Title: Methanococcus maripaludis spt5, Transcription elongation factor Spt5 [Q6LXB8]

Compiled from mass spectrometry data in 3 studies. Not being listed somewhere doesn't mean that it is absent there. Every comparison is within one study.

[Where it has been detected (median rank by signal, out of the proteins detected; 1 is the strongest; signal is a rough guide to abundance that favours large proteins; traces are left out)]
  cultured cells [rank 360 of 730 (3 studies, 340 to 420)]
  cultured cells (Methanococcus maripaludis with Desulfovibrio vulgaris) [rank 1600 of 3000 (1 study)]

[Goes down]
  HR2 coculture sample 1000 vs ancestral coculture — syntrophic coculture of Methanococcus maripaludis and Desulfovibrio vulgaris — 2.4-fold (n=5)